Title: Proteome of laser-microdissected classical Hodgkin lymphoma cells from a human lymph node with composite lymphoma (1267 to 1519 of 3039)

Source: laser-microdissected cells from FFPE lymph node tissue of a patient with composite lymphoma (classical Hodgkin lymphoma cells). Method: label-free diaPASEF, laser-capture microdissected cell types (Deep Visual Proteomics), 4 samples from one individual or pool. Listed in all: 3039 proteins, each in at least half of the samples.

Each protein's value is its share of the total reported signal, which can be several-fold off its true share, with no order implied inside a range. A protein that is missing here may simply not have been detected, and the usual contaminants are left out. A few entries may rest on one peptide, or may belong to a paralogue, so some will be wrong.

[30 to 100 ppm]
AARS2
ACOT9
ADNP
ADSL
AFG3L2
AKAP9
ALDH5A1
ALG1
APOL3
ARHGAP30
ARHGAP4
ARHGEF2
ARL6IP5
ARL8B
ARPC5L
ATP1A1
ATP5MG
ATP6V1A
BLMH
BLOC1S5
BLVRB
BRIX1
BTK
BYSL
C19orf53
C9orf78
CALU
CAMK2D
CARM1
CASP1
CBFB
CCDC124
CCDC50
CD2AP
CD5
CD72
CHD3/CHD4
CHERP
CIRBP
CKB
CLINT1
CMAS
CMTR1
CNN2
COX5B
CPNE3
CPSF7
CSTF1
CTDP1
CTR9
CWC15
CYBB
DCTN1
DDX50
DDX56
DDX6
DGKA
DHFR
DLAT
DNAJB11
DNAJC7
DTYMK
EIF2S2
EIF3D
EIF3G
EIF3K
ELF1
ERAP2
EXOSC9
FAF1
FAU
FKBP3
FLII
FLOT2
FOXK1
FUBP3
GALK1
GBE1
GBP4
GCC1
GNA13
GNB1
GSS
HDGFL2
HLA-DQB1
HPX
HSD17B4
HSDL2
HSPG2
IGBP1
IMP4
IMPA1
IPO7
ISG20
ISOC1
ITGAX
ITIH2
JPT2
KRAS
KYAT3
LGALS3
LIN7A/LIN7C
LPCAT1
LPXN
LRBA
MAD2L1
MAPK3/MAPK1
MCTS1
MEF2D
METAP2
MFAP1
MIF4GD
MOB1B/MOB1A
MPHOSPH10
MRPL19
MRPS23
MTCH1
MTREX
MYG1
MYO18A
NAA50
NCF1B/NCF1C/NCF1
NDUFAF3
NDUFB7
NDUFS1
NELFE
NIPSNAP1
NIT2
NNT
NOC3L
NOL6
NOL9
NOSIP
NSA2
NUCB1
NUDT5
NUP214
NUP43
NUP50
NUP62
OAS3
OGT
OLA1
ORM1
PABPC4
PAPSS1
PBDC1
PCYT1A
PCYT2
PDAP1
PDCD5
PDHB
PDS5A
PDS5B
PDXK
PFDN6
PGM1
PGP
PKN1
PLD3
PLEK
POLR1C
POLR2B
POLR2C
PPAT
PPIH
PPIL1
PPP2R5D
PPP3CB/PPP3CA
PPT1
PRAF2
PRPF4
PRPS2
PSMB10
PSMC5
PSMD3
PSMD7
PSMD8
PTRHD1
QKI
QTRT1
RAB14
RABGGTB
RALB
RANBP2
RANBP3
REL
RFC4
RHOC/RHOA
RIOX1
RIPOR2
RNF20
RPA2
RPIA
RPL18A
RPRD1B
RRBP1
RRS1
RSU1
SARS1
SCAF11
SCAF4
SCAMP2
SDHA
SEC23B
SERPINC1
SERPINH1
SF3B5
SFXN3
SH3GL1/SH3GL2
SLC1A5
SLC3A2
SMARCE1
SMCHD1
SMS
SNTB2
SNX1
SPCS2
SRPRB
STK24
STK26/STK24
STX7
STXBP2
SUCLG1
SUN2
TIGAR
TIMM44
TKFC
TMOD3
TMSB10
TMX4
TOM1
TOP2A/TOP2B
TPP2
TRAP1
TRNT1
TXNDC5
UBA5
UBA6
UBAP2L
UBE2G1
UBR4
UFM1
USO1
UTP14A
VTN
WDFY4
WDR18
XPO1
YLPM1
ZC3H11A
ZC3H18
ZNF326